# Neurospora crassa NCU02147 – Ankyrin repeat and zinc finger domain-containing protein 1

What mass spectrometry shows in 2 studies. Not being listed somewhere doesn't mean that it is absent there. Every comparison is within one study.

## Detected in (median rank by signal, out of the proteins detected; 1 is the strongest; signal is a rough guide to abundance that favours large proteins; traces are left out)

  cultured cells | rank 1100 of 3600 (1 study)
  mycelium | rank 1300 of 3600 (1 study)
  conidia | rank 2100 of 3600 (1 study)